Title: Kirrel1 Kin of IRRE-like protein 1 in Mus musculus

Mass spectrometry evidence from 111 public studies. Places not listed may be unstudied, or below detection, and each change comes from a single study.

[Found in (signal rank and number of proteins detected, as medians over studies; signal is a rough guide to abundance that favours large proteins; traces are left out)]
• glomeruli: rank 160 of 9700 (1 study)
• kidney glomerulus: rank 320 of 8800 (1 study)
• podocytes: rank 430 of 5500 (2 studies, 89 to 770)
• glomerulus: rank 530 of 4200 (5 studies, 390 to 1800)
• GT1-7 cells: rank 540 of 4200 (1 study)
• pancreatic cancer cells: rank 870 of 7100 (1 study)
• cortical GFP-negative cells: rank 970 of 4700 (1 study)
• mesangial cells: rank 980 of 3500 (1 study)
• ML-1 cells: rank 1400 of 7000 (1 study)
• KP-1 cells: rank 1300 of 3600 (1 study)
• dorsal root ganglion: rank 2300 of 8800 (2 studies, 2000 to 2600)
• lung adenocarcinoma cells: rank 1900 of 5500 (1 study)
• fibroblasts: rank 2300 of 7900 (1 study)
• sciatic nerve: rank 2400 of 7000 (3 studies, 1500 to 4500)
• hepatoma cells: rank 2800 of 8600 (1 study)
• pulmonary artery smooth muscle cells: rank 1500 of 2200 (1 study)
• lung fibroblasts: rank 2900 of 7100 (1 study)
• thoracic aorta: rank 3100 of 7900 (1 study)
• C2C12 cells: rank 3000 of 7200 (1 study)
• retina: rank 3100 of 7300 (3 studies, 1500 to 4500)
• embryonic fibroblasts: rank 3000 of 6700 (15 studies, middle half 2300 to 3500)
• MEF cells: rank 2600 of 5100 (1 study)
• NIH-3T3 cells: rank 2900 of 6200 (4 studies, 2800 to 3500)
• KPK cells: rank 2300 of 3700 (1 study)
• LM3 cells: rank 2900 of 5800 (1 study)
• E0771 cells: rank 3000 of 6000 (1 study)
• embryonic stem cells: rank 2800 of 4900 (3 studies, 2300 to 4200)
• tenocytes: rank 3300 of 6200 (1 study)
• MH22a cells: rank 3500 of 6300 (1 study)
• aorta: rank 3000 of 4600 (2 studies)
• colon epithelial cells: rank 3000 of 4700 (1 study)
• gonadal white adipocytes: rank 3900 of 7600 (1 study)
• mIMCD-3 cells: rank 3200 of 5100 (2 studies, 2600 to 3800)
• small cell lung cancer cells: rank 3400 of 5700 (1 study)
• muscle stem cells: rank 3500 of 5900 (2 studies, 3000 to 4000)
• cortex: rank 3800 of 6700 (1 study)
• cardiac outflow tract: rank 3800 of 6200 (1 study)
• B16-F10 cells: rank 4300 of 7400 (1 study)
• CD8+ T cells: rank 4500 of 7700 (2 studies, 3700 to 5300)
• primary myoblasts: rank 4000 of 6000 (1 study)
• anterior presomitic mesoderm: rank 4600 of 7500 (1 study)
• visceral adipose tissue: rank 5000 of 8700 (1 study)
• subcutaneous adipose tissue: rank 5000 of 8700 (1 study)
• posterior presomitic mesoderm: rank 4900 of 7800 (1 study)
• kidney: rank 5000 of 7500 (4 studies, 3600 to 6800)
• ovary: rank 5100 of 7900 (1 study)
• lung: rank 5600 of 9100 (3 studies, 5400 to 5700)
• colon: rank 5700 of 9400 (2 studies, 5600 to 5800)
• somites: rank 5200 of 7500 (1 study)
• brain: rank 5800 of 9400 (1 study)
• mammary xenograft tumor (Homo sapiens with Mus musculus): rank 5700 of 8300 (1 study)

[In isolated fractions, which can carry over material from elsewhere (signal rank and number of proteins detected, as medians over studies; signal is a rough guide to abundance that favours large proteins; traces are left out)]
• B16-F1R2 cells, extracellular vesicles: rank 45 of 1500 (1 study)
• pancreatic cancer cells, cell surface: rank 42 of 590 (1 study)
• embryonic fibroblasts, cell surface: rank 44 of 570 (1 study)
• B16-F10 cells, extracellular vesicles: rank 97 of 1400 (2 studies, 78 to 120)
• B16-F1 cells, extracellular vesicles: rank 99 of 1500 (1 study)
• embryonic stem cells, cell surface: rank 180 of 1000 (1 study)
• HCA1 hepatocellular carcinoma cells, extracellular vesicles: rank 140 of 560 (1 study)
• E0771 LM2 cells, plasma membrane: rank 350 of 3300 (1 study)
• dermal microvascular endothelial cells, extracellular vesicles: rank 380 of 3300 (1 study)
• brain endothelial cells, extracellular vesicles: rank 870 of 4900 (1 study)
• GT1-7 cells, mitochondria: rank 790 of 3400 (1 study)
• GT1-7 cells, light organelle pellet: rank 860 of 3500 (1 study)

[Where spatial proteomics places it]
• plasma membrane: E14TG2a cells

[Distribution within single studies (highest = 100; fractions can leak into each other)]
• sciatic nerve 100, dorsal root ganglion 65, paw skin 8, dorsal spinal cord 3
• fractions of neural stem cells: nucleus 100, whole 44, cytosol 25
• fractions of 4T1 cells: small extracellular vesicles 100, motile vesicles 38, blebbisomes 17, large extracellular vesicles 11, down to 2800 g pellet 10

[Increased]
• 2 mM glyoxal (8 h) vs untreated, in SV40-immortalized mouse embryonic fibroblasts: 2.4-fold (n=5)
• high-fat diet-induced obesity vs chow-fed control, in inguinal white adipose tissue of adult male C57BL/6J mice: 3.2-fold (n=5)

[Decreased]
• trametinib plus nintedanib (3 days) vs untreated, in secreted proteins in concentrated culture supernatant of mouse 9091 pancreatic cancer cells: 2-fold (n=3)
• trametinib plus nintedanib (7 days) vs untreated, in secreted proteins in concentrated culture supernatant of mouse 9091 pancreatic cancer cells: 1.6-fold (n=3)
• 5 uM corticosterone (24 h) vs medium control, in mouse brain endothelial bEnd.3 cells: 1.8-fold (n=5)
• day 3 vs day 0 of reprogramming, wild-type, in mouse embryonic fibroblasts and early iPSC colonies during reprogramming with Yamanaka factors: 2.1-fold (n=3)
• day 3 vs day 0 of reprogramming, CYLD-deficient, in mouse embryonic fibroblasts and early iPSC colonies during reprogramming with Yamanaka factors: 1.8-fold (n=3)
• 1.5 mM IMT (48 h) vs untreated control, in mouse embryonic fibroblasts: 1.7-fold (n=4)
• medium from Atg7 knockout adipocytes vs medium from wild type adipocytes, both on high-fat diet, in medium conditioned for 24 h by gonadal white adipose tissue adipocytes from high-fat-diet-fed mice: 3.7-fold (n=4)
• Foxn1 overexpression vs GFP control, both in normoxia, in cultured mouse keratinocytes co-cultured with dermal fibroblasts: 1.7-fold
• anti-THSD7A IgG vs control IgG, in wild-type mice, in isolated glomeruli of mice: 2-fold (n=7)
• day 21 vs day 7 of osteogenic differentiation, in matrix vesicles isolated from extracellular matrix of MC3T3-E1 mouse osteoblast cultures: 1.4-fold (n=3)
• BB94 vs DMSO, in conditioned medium of cultured pancreatic cancer cells derived from KPCP mouse tumors: 1.9-fold (n=3)
• Ddx41 KI/KI knock-in vs wild type, in retina of mice: 1.6-fold (n=3)
• Pkp2 conditional knockout vs control, in right ventricle of mice: 1.6-fold (n=5)
• imiquimod with vehicle gel vs vehicle gel only, in back skin of adult mice: 1.8-fold (n=6)
• cold (5 °C) vs thermoneutral (30 °C), 3 weeks, in subcutaneous white adipose tissue of male C57BL/6J mice: 1.6-fold (n=5)

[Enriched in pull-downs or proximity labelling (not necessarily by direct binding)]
• FZD4-BioID pull-down vs GFP-BioID pull-down, in streptavidin pull-downs of V5-FZD4-BioID from mouse bEnd.3 brain endothelial cells vs streptavidin pull-downs of GFP-BioID from mouse bEnd.3 brain endothelial cells: 18-fold (n=2)
• PSD95 intrabody-TurboID vs control TurboID, AppNL-G-F mice, 1 month, in biotinylated proteins captured from hippocampal CA1 pyramidal neurons of mice: quantified only in APP 1m PSD95 (n=4)
• PSD95 intrabody-TurboID vs control TurboID, AppNL-G-F mice, 6 months, in biotinylated proteins captured from hippocampal CA1 pyramidal neurons of mice: 3.1-fold (n=4)
• cilia-targeted BioID2 vs BioID2 alone, in Dlg1 knockout cells, in streptavidin pull-downs from mouse IMCD3 cells expressing BioID2 fusion constructs: quantified only in cilia-BioID2 Dlg1 KO (n=6, technical repeats)
• TMEM192-3xHA anti-HA LysoIP vs untagged background, cells expressing human APOE4, in anti-HA lysosome immunoprecipitates from mouse Neuro-2a neuroblastoma cells: 860-fold (n=3)
• 3XFLAG-YAP pull-down vs 3XFLAG-Ruby pull-down, in anti-FLAG pull-downs from conditionally immortalized mouse podocytes (hsMPs) expressing 3XFLAG-tagged protein: quantified only in YAP bait (n=5)
• 3XFLAG-TAZ pull-down vs 3XFLAG-Ruby pull-down, in anti-FLAG pull-downs from conditionally immortalized mouse podocytes (hsMPs) expressing 3XFLAG-tagged protein: quantified only in TAZ bait (n=5)

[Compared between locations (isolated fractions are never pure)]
• MoVes vs small EVs, in extracellular vesicles from mouse 4T1 breast cancer cells: 2.4-fold lower (n=3)
• MoVes vs large EVs, in extracellular vesicles from mouse 4T1 breast cancer cells: 2.9-fold higher (n=3)
• GFP-positive interneurons vs GFP-negative cells, both sham, in Mus musculus: quantified only in GFP- sham (n=6)
• dorsal spinal cord vs dorsal root ganglia, in Mus musculus: 24-fold lower (n=6)
• kidney vs liver, ZT4, in Mus musculus nuclear extract: quantified only in Kidney ZT4 (n=3)
• kidney vs liver, ZT7, in Mus musculus nuclear extract: quantified only in Kidney ZT7 (n=3)
• nucleus vs whole cell input, in mouse neural stem cells: 2.3-fold higher (n=4)
• nucleus vs cytosol, in mouse neural stem cells: 4-fold higher (n=4)
• podocytes vs endothelial cells, in Mus musculus: 38-fold higher (n=5)

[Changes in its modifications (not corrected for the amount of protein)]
• S584 phosphorylation (Q80W68): 450 mOsm/l medium vs 350 mOsm/l control, both at 37 °C, in quiescent primary lung fibroblasts from mice, grown to confluence in culture: 1.4-fold higher (n=2)
• S674 phosphorylation (Q80W68): HBSS starvation (1 h) vs fed DMEM, in ULK1-re-expressing cells, in ULK1/ULK2 double knockout mouse embryonic fibroblasts: 1.8-fold lower (n=5)
• Y604 phosphotyrosine (Q80W68): Fgfr2 lacking exon 18 vs full-length Fgfr2, in mouse NMuMG mammary epithelial cells stably expressing the indicated construct: 2-fold lower (n=3)
• Y638 phosphotyrosine (Q80W68): Fgfr2 lacking exon 18 vs full-length Fgfr2, in mouse NMuMG mammary epithelial cells stably expressing the indicated construct: 2-fold lower (n=3)
• Y657 phosphotyrosine (Q80W68): Fgfr2 lacking exon 18 vs full-length Fgfr2, in mouse NMuMG mammary epithelial cells stably expressing the indicated construct: 1.6-fold lower (n=3)
• Y753 phosphotyrosine (Q80W68): Fgfr2 lacking exon 18 vs full-length Fgfr2, in mouse NMuMG mammary epithelial cells stably expressing the indicated construct: 1.8-fold lower (n=3)
• Y756 phosphotyrosine (Q80W68): Fgfr2 lacking exon 18 vs full-length Fgfr2, in mouse NMuMG mammary epithelial cells stably expressing the indicated construct: 2.8-fold lower (n=3)
• Y777 phosphotyrosine (Q80W68): Fgfr2 lacking exon 18 vs full-length Fgfr2, in mouse NMuMG mammary epithelial cells stably expressing the indicated construct: 1.6-fold lower (n=3)